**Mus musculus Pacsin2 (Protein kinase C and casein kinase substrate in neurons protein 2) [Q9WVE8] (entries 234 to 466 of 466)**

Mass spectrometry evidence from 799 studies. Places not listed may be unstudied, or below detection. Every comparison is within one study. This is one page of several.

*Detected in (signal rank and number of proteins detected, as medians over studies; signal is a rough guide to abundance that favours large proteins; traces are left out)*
- calvarial osteoblasts; #1400 of 4800 (1 study)
- primary myoblasts; #1500 of 5000 (2 studies, 940 to 2000)
- splenic marginal zone B cells; #1400 of 4900 (1 study)
- neural progenitor cells; #1400 of 4600 (2 studies, 1200 to 1600)
- pre-B cells; #1100 of 3000 (2 studies, 970 to 1300)
- nucleus pulposus; #1400 of 4300 (1 study)
- cortico-hippocampal neurons; #1300 of 3800 (1 study)
- gastruloids; #1500 of 5000 (1 study)
- γδT17 cells; #1700 of 6100 (1 study)
- T cells; #1700 of 6100 (3 studies, 1500 to 2400)
- immortalized bone marrow-derived macrophages; #1400 of 4400 (5 studies, 950 to 2300)
- skeletal muscle; #1300 of 3700 (12 studies, middle half 1000 to 1500)
- thymus; #1900 of 7800 (3 studies, 1700 to 2200)
- Th17 cells; #1700 of 6000 (1 study)
- monocytic MDSCs; #950 of 1900 (1 study)
- heart infarct border zone; #1200 of 2900 (1 study)
- primary neurons; #2100 of 9200 (1 study)
- cortical projection neurons; #840 of 1400 (1 study)
- brainstem; #1600 of 5000 (2 studies, 1200 to 1900)
- tail tendon; #1100 of 2300 (1 study)
- dentate gyrus granule cell layer; #1400 of 3700 (1 study)
- cortical thymic epithelial cells; #1200 of 2900 (1 study)
- Hoxb8-FL cells; #1100 of 2600 (1 study)
- GT1-7 cells; #1400 of 3700 (1 study)
- spleen B cells; #1800 of 5900 (2 studies, 1500 to 2000)
- astrocytes; #1900 of 6800 (2 studies, 1400 to 2400)
- cultured hippocampal neurons; #1500 of 4400 (1 study)
- motor cortex; #1000 of 2100 (1 study)
- prostate; #1300 of 3100 (2 studies, 1000 to 1600)
- RAW264.7 cells; #1700 of 5100 (4 studies, 420 to 2400)
- kidney tubules; #1800 of 6100 (2 studies, 1200 to 2400)
- lens; #1300 of 3100 (2 studies, 1200 to 1400)
- extensor digitorum longus muscle; #1400 of 3400 (2 studies, 880 to 1900)
- N9 microglia; #1900 of 6300 (1 study)
- lung tumor; #1700 of 5000 (2 studies, 760 to 2700)
- B cells; #1900 of 6000 (3 studies, 1800 to 1900)
- neural stem cells; #1500 of 4000 (3 studies, 1500 to 2300)
- hippocampal graft (Homo sapiens with Mus musculus); #2100 of 7600 (1 study)
- calvaria; #1700 of 4600 (1 study)
- hippocampal CA pyramidal cell layer; #1500 of 3800 (1 study)
- LSK hematopoietic stem and progenitor cells; #970 of 1500 (1 study)
- corpus callosum; #1800 of 5100 (2 studies, 1600 to 1900)
- lacrimal gland; #960 of 1500 (1 study)
- activated CD4+ T cells; #1700 of 4600 (2 studies, 1400 to 2100)
- quadriceps muscle; #1400 of 3100 (3 studies, 1300 to 2200)
- bone marrow-derived macrophages (Mus musculus with Mycobacterium avium); #1200 of 2100 (1 study)
- cardiac outflow tract; #2000 of 6200 (1 study)
- cecal submucosal edema; #1200 of 2100 (1 study)
- MIN6 cells; #1900 of 5600 (2 studies, 1000 to 2800)
- RAW264.7 cells (Mus musculus with Streptococcus suis); #1400 of 2800 (1 study)
- lymph node fibroblastic reticular cells; #1400 of 2800 (1 study)
- activated B cells; #2300 of 7800 (2 studies, 1900 to 2700)
- gastrocnemius muscle; #1500 of 3400 (5 studies, 1100 to 2200)
- CD4+ T cells; #2200 of 7100 (7 studies, 1900 to 2700)
- tibialis anterior muscle; #1300 of 2400 (2 studies, 1200 to 1400)
- CD8+ T cells; #2200 of 6600 (13 studies, middle half 1400 to 2800)
- RIL-175 cells; #1200 of 1900 (1 study)
- 3T3-L1 adipocytes; #1500 of 3000 (1 study)
- intestinal crypts; #1700 of 3800 (2 studies, 1400 to 2000)
- dorsal root ganglion macrophages; #1200 of 1900 (1 study)
- round spermatids; #2300 of 6100 (2 studies, 1800 to 2800)
- inhibitory forebrain neurons; #1800 of 3800 (1 study)
- cortical GFP-negative cells; #1900 of 3900 (2 studies, 1500 to 2300)
- embryo head; #2600 of 7400 (1 study)
- cortical cultures; #2000 of 4200 (1 study)
- cortical cultures (Mus musculus with Human alphaherpesvirus 1); #1900 of 4100 (1 study)
- pancreatic islets; #2400 of 5900 (5 studies, 990 to 2600)
- back skin; #1900 of 3600 (1 study)
- forebrain excitatory neurons; #2200 of 4700 (1 study)
- hematopoietic progenitor cells; #2600 of 6600 (1 study)
- retinal progenitor cells; #2200 of 4700 (1 study)
- Hoxb8-derived neutrophils; #2000 of 3900 (1 study)
- testis; #2500 of 5900 (7 studies, 480 to 3500)
- sperm; #2200 of 4600 (2 studies, 2100 to 2300)
- neocortex; #2400 of 5100 (1 study)
- cerebrospinal fluid; #1800 of 2800 (1 study)
- saliva; #1800 of 2700 (1 study)
- medial prefrontal cortex; #1700 of 2400 (1 study)
- naive CD8+ T cells; #2400 of 4700 (2 studies, 1900 to 2800)
- liver endothelial cells; #2300 of 4100 (1 study)
- liver-recruited macrophages; #2400 of 4600 (1 study)
- Purkinje cells; #1800 of 2600 (1 study)
- embryonic cerebral cortex; #2800 of 6200 (2 studies, 2800 to 2900)
- osteoclasts; #2100 of 3400 (1 study)
- Hoxb8 progenitor cells; #2500 of 4800 (1 study)
- mixed forebrain culture; #2100 of 3300 (1 study)
- cortical neurons; #2800 of 5500 (5 studies, 2300 to 3400)
- forepaw; #2200 of 3500 (1 study)
- fetal liver HSPCs; #2400 of 3800 (1 study)
- cortical neurons (Mus musculus with West Nile virus); #3300 of 4800 (1 study)
- mammary xenograft tumor (Homo sapiens with Mus musculus); #5100 of 8100 (1 study)

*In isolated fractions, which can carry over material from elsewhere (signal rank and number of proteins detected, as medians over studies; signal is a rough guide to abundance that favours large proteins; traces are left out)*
- K7M2 cells, extracellular vesicles; #90 of 700 (1 study)
- Renca cells, extracellular vesicles; #120 of 840 (1 study)
- cytotoxic T cells, extracellular vesicles; #160 of 1500 (1 study)
- heart left ventricle, soluble fraction; #260 of 3800 (1 study)
- blood plasma, extracellular vesicles; #170 of 1500 (1 study)
- MH-S cells, extracellular vesicles; #300 of 4300 (1 study)
- dermal microvascular endothelial cells, extracellular vesicles; #270 of 3300 (1 study)
- kidney, nuclear extract; #400 of 7200 (1 study)
- T-cell blasts, T-cell immunological synaptosomes; #280 of 3300 (1 study)
- embryonic fibroblasts, chromatin gradient fraction 4; #240 of 1900 (1 study)
- retina photoreceptor segments, photoreceptor segments; #310 of 3000 (1 study)
- lung, nuclear extract; #490 of 7400 (1 study)
- T-cell blasts, exosomes; #320 of 3100 (1 study)
- striatum, synaptosomes; #520 of 7800 (1 study)
- C2C12 cells, cytoplasm; #530 of 6900 (1 study)
- E0771 LM2 cells, plasma membrane; #370 of 3300 (1 study)
- RAW264.7 cells, exosomes; #180 of 790 (1 study)
- B16-F10 cells, extracellular vesicles; #250 of 1400 (2 studies, 160 to 340)
- retina outer nuclear layer, outer nuclear layer; #380 of 3200 (1 study)
- embryonic stem cells, nucleus; #380 of 3100 (1 study)
- brain endothelial cells, extracellular vesicles; #490 of 4900 (1 study)
- bone marrow neutrophils, neutrophil extracellular traps; #520 of 4600 (1 study)
- lung, extracellular vesicles; #390 of 2600 (1 study)
- brown adipose tissue, mitochondria; #510 of 4300 (1 study)
- 4T1 cells, extracellular vesicles; #300 of 1100 (1 study)
- lung, soluble fraction; #400 of 1900 (1 study)
- liver, post-nuclear supernatant; #610 of 3800 (1 study)
- B16-F1 cells, extracellular vesicles; #400 of 1500 (1 study)
- bone marrow neutrophils, neutrophil extracellular traps (Mus musculus with SFTS virus); #690 of 4200 (1 study)
- bone marrow, cytoplasm; #910 of 7300 (1 study)
- heart, mitochondria; #590 of 3000 (1 study)
- lung, insoluble fraction; #500 of 2000 (1 study)
- B16-F1R2 cells, extracellular vesicles; #450 of 1500 (1 study)
- cancer-associated fibroblasts, culture medium; #670 of 3400 (1 study)
- embryonic fibroblasts, membranes; #710 of 3700 (1 study)
- embryonic fibroblasts, chromatin gradient fraction 2; #550 of 1900 (1 study)
- hepatic stellate cells, cytosol; #700 of 3100 (1 study)
- small intestinal epithelial cells, cytosol; #940 of 4900 (1 study)
- brain and spinal cord, myelin; #920 of 4400 (1 study)
- heart, membranes; #850 of 3800 (2 studies, 800 to 900)
- liver, nuclear extract; #1100 of 6500 (1 study)
- pancreatic cancer cells, culture medium; #760 of 2800 (1 study)
- embryonic stem cells, nuclear extract; #750 of 2700 (1 study)
- astrocytes, culture medium; #850 of 3400 (1 study)
- iKras PDAC cells, OOPS organic phase; #800 of 2800 (1 study)
- liver, cytoplasm; #1200 of 6600 (1 study)
- hippocampus, synaptosomes; #1200 of 6600 (2 studies, 1000 to 1500)
- cerebral cortex, synaptosomes; #1400 of 8100 (1 study)
- spinal cord, insoluble fraction; #1000 of 3800 (1 study)
- embryonic stem cells, cytosol; #930 of 3300 (1 study)
- cerebral cortex, synaptoneurosomes; #1600 of 8600 (1 study)
- gonadal white adipocytes, culture medium; #1500 of 6900 (1 study)
- stem cells, chromatin; #1200 of 4300 (1 study)
- hippocampus, cytosol; #1600 of 7800 (1 study)
- cerebral cortex, cytosol; #1700 of 8200 (1 study)
- inferior colliculus, synaptosome-enriched P2 fraction; #1300 of 4700 (1 study)
- bone marrow, membranes; #2100 of 8900 (1 study)

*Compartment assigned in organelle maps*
- cytoplasm; liver

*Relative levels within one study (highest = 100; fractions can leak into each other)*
- right ventricle 100, left ventricle 99, left atrium 46, right atrium 43
- kidney 100, liver 59, brain 45
- kidney 100, spleen 53, lung 41, thymus 25
- 4-cell embryo 100, MII oocytes 100, late 2-cell embryo 98, late 1-cell embryo 88, down to blastocyst 39
- cultured microglia 100, microglia 88, BV-2 cells 15
- kidney 100, liver 55, brain 55
- stomach 100, heart 88, kidney 76, lung 59, down to small intestine 23
- sciatic nerve 100, dorsal spinal cord 89, dorsal root ganglion 63, paw skin 49
- olfactory bulb 100, tectum 66, striatum 60, septum 57, down to cerebellum 45
- retina 100, rod photoreceptors 84, cone photoreceptors 31
- fractions of 4T1 cells: small extracellular vesicles 100, large extracellular vesicles 52, motile vesicles 49, 2800 g pellet 36, down to blebbisomes 31

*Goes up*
- LPS + IL-4 stimulation vs naive, in primary B cells from mouse lymph nodes, activated in culture: 2.8× (n=3)
- activated vs naive, in primary B cells from mouse lymph nodes: 1.6× (n=3)
- Fa2h knockout vs wild type, at 13 months of age, in myelin purified from brains of mice: 1.6× (n=3)
- 4 weeks vs 1 week of age, in brain of C57BL/6J mice: 3× (n=9)
- microgravity vs artificial 1 g, both during spaceflight, in femoral diaphysis of C57BL/6J mice flown on the International Space Station: 3.8× (n=5)
- muscle-specific Taz knockout vs wild type, both on high-fat control diet, in gastrocnemius muscle of adult male mice: 1.6× (n=5)
- heterozygous Chchd10 mutant knock-in vs wild type, in heart tissue of mice: 1.7× (n=4)
- Rbm20-R636Q homozygous (DCM) vs wild type, both given PBS, in hearts of mice: 1.3× (n=4)
- Rbm20 knockout vs wild type, in NP-40 soluble fraction of left ventricles of 14-17 week old mice: 1.3× (n=4)
- day 4 neutrophils vs day 0 progenitors, control cells, in neutrophils differentiated from mouse Hoxb8 cells for 4 days vs mouse Hoxb8 cell-derived progenitors, before differentiation: 1.5× (n=3)
- differentiated (Wnt inhibition, IWP-2) vs crypt-like (Wnt stimulation, CHIR99021), in mini-gut organoids grown in Matrigel from mouse Lgr5+ intestinal stem cells: 1.5× (n=3)
- 4 weeks vs 1 week of age, in kidney of C57BL/6J mice: 2× (n=10)
- 32 °C vs 37 °C, both in 350 mOsm/l medium, in quiescent primary lung fibroblasts from mice, grown to confluence in culture: 1.3× (n=2)
- valinomycin vs vehicle, in mouse NIH-3T3 fibroblasts: 1.6× (n=3)
- postnatal day 5 vs day 2, in oocytes isolated from mouse ovaries: 2.6× (n=6)
- Mfn2 knockout vs control, at 8 weeks, in YFP-high sorted Purkinje neurons of mice: 2.4× (n=3)
- Ube2h conditional knockout (Vav1-Cre) vs wild type, in sorted blood reticulocytes of mice: 1.3× (n=3)
- Maea conditional knockout (Vav1-Cre) vs wild type, in sorted blood reticulocytes of mice: 1.4× (n=2)

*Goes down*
- high-fat diet vs normal chow diet, in aorta arch of adult male Ldlr-/- mice: 1.6× (n=5)
- angiotensin II infusion vs saline, in aorta segments of adult male Ldlr-/- mice: 1.5× (n=48)
- blastocyst vs full-grown oocyte, in blastocysts from C57BL/6J female x PWK/PhJ male mice, cultured in vitro from 8-cell embryos vs full-grown oocytes of C57BL/6J female mice: 2.8× (n=2)
- Pex2 knockout vs control, in brainstem of 10-day-old mice: 1.5× (n=5)
- Zbed6 knockout vs wild type, in C2C12 mouse myoblast cells: 1.7×
- Igf2 GGCT motif deletion vs wild type, in C2C12 mouse myoblast cell lysates: 1.9×
- wild-type C. rodentium-attached cells (6 dpi) vs uninfected, in EpCAM+ colonic epithelial cells sorted from distal colon of C57BL/6 mice: 2× (n=3)
- CRM12 C. rodentium-attached cells (6 dpi) vs uninfected, in EpCAM+ colonic epithelial cells sorted from distal colon of C57BL/6 mice: 2.2× (n=3)
- CYLD-deficient vs wild-type, day 3 of reprogramming, in mouse embryonic fibroblasts and early iPSC colonies during reprogramming with Yamanaka factors: 1.6× (n=3)
- CYLD-deficient vs wild-type, day 4 of reprogramming, in mouse embryonic fibroblasts and early iPSC colonies during reprogramming with Yamanaka factors: 2× (n=3)
- 72 h vs 0 h, in mouse embryonic stem cell-derived gastruloids: 1.7× (n=3)
- 96 h vs 0 h, in mouse embryonic stem cell-derived gastruloids: 1.5× (n=3)
- TGFB1 vs untreated, in wild-type hepatocytes, in conditioned medium (secretome) of cultured wild-type mouse hepatocytes: 1.8× (n=4)
- wild-type Citrobacter rodentium infection vs uninfected, in intestinal epithelial cells isolated from the colon of mice: 1.4× (n=2)
- K6W-Ub transgenic vs wild type, at postnatal day 1, in whole lenses of postnatal day 1 C57BL/6J mice: 1.3× (n=3)
- DEN-induced tumor vs saline-treated liver, in mitochondria isolated from liver of adult C3H/HeJ mice: 2.2× (n=8)
- DEN-induced tumor vs nontumor tissue of DEN-treated mice, in mitochondria isolated from liver of adult C3H/HeJ mice: 1.7× (n=9)
- APP NL-G-F knock-in vs wild type, 12 months old, in CD11b-positive microglia isolated from cerebrum of mice: 1.6× (n=3)
- valinomycin with oleic acid vs valinomycin alone, in mouse NIH-3T3 fibroblasts: 1.8× (n=3)
- postnatal day 15 vs day 10, in oocytes isolated from mouse ovaries: 1.6× (n=6)
- rd10 retinal degeneration vs wild type, in retinas of young adult C57BL/6J mice raised in the dark until P28 then in cyclic light: 2.8× (n=6)

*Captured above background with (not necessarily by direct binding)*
- FAM134B1/FAM134B2 complex pull-down vs uninduced control, in BiCAP GFP-trap pull-downs of FAM134B1-Venus fragment complexes from C2C12 myotubes: 2.7× (n=4)
- TRF2 ChIP vs IgG ChIP, in ChIP pull-downs of crosslinked chromatin from mouse R1E embryonic stem cells: 3.1× (n=4)
- TMEM192-3xHA anti-HA LysoIP vs untagged background, cells expressing human APOE4, in anti-HA lysosome immunoprecipitates from mouse Neuro-2a neuroblastoma cells: 6.8× (n=3)
- neurofascin-155-TurboID proximity labelling vs no-TurboID control, in streptavidin pull-downs from sternocleidomastoid muscle of biotin-injected mice: quantified only in Nfasc-TurboID (n=2)
- Anxa1-Cre APEX2 pull-down vs Cre-negative control, Lrrk2 G2019S vehicle, in streptavidin pull-downs of APEX2-biotinylated proteins from the striatum of adult mice with Anxa1-Cre-targeted dopamine axons: 16× (n=3)

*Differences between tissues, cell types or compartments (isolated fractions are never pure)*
- MoVes vs small EVs, in extracellular vesicles from mouse 4T1 breast cancer cells: 1.8× lower (n=3)
- isolated brain endothelial cells vs full brain tissue, in Mus musculus: 1.5× higher (n=4)
- GFP-positive interneurons vs GFP-negative cells, both from sham mice, in Mus musculus: 3.6× lower (n=6)
- GFP-positive interneurons vs GFP-negative cells, both sham, in Mus musculus: 3.1× lower (n=6)
- kidney vs brain, in Mus musculus: 2.2× higher (n=2)
- kidney vs brain, in Mus musculus: 1.8× higher (n=2)
- kidney vs liver, ZT4, in Mus musculus nuclear extract: 3.6× higher (n=3)
- kidney vs liver, ZT7, in Mus musculus nuclear extract: 2.6× higher (n=3)
- left atrium vs left ventricle, in heart tissue of mice: 2.1× lower (n=3)
- liver vs brain, in Mus musculus: 1.3× higher (n=2)
- lung vs kidney, in Mus musculus: 2.8× lower (n=3)
- lung vs liver, in Mus musculus membranes: 3.8× higher (n=3)
- lung vs liver, ZT7, in Mus musculus nuclear extract: 2.6× higher (n=3)
- lung vs liver, ZT10, in Mus musculus nuclear extract: 2.2× higher (n=3)
- pDC vs cDC1, in Mus musculus: 2× lower (n=4)
- pDC vs cDC2, in Mus musculus: 1.7× lower (n=4)
- podocytes vs endothelial cells, in Mus musculus: 1.6× lower (n=5)
- right atrium vs right ventricle, in heart tissue of mice: 2.3× lower (n=3)
- TIS vs parental cell lysate, in Mus musculus T-cell blasts: 14× higher (n=3)
- exosomes vs parental cell lysate, in Mus musculus T-cell blasts: 15× higher (n=3)
- TIS vs parental cell lysate, in Mus musculus T-cell blasts: 12× higher (n=3)
- exosomes vs parental cell lysate, in Mus musculus T-cell blasts: 14× higher (n=3)
- thymus vs spleen, in Mus musculus: 2.3× lower (n=3)

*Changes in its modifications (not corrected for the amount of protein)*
- S373 phosphorylation (Q9WVE8): Ybx1 shRNA knockdown vs non-targeting shRNA, in mouse Ba/F3 pro-B cells expressing JAK2 V617F: 1.6× higher (n=4)
- S375 phosphorylation (Q9WVE8): chronic insulin vs untreated, both insulin-stimulated, in mouse 3T3-L1 adipocytes differentiated in culture: 2× higher (n=4)
- S375 phosphorylation (Q9WVE8): MEK inhibitor vs DMSO, in mouse Ba/F3 pro-B cells expressing JAK2 V617F: quantified only in MEK inhibitor (n=4)
- S375 phosphorylation (Q9WVE8): 72 h of epiblast-like cell induction vs untreated, in mouse embryonic stem cells (E14TG2a) differentiated towards epiblast-like cells: 2.7× lower (n=4)
- S386 phosphorylation (Q9WVE8): high KCl (56 mM, 5 min) vs low KCl (5.6 mM, 5 min), in cultured hippocampal neurons from mouse embryos (DIV21): 1.4× lower (n=4)
- Y361 phosphorylation (Q9WVE8): chronic insulin vs untreated, both insulin-stimulated, in mouse 3T3-L1 adipocytes differentiated in culture: 3.7× higher (n=4)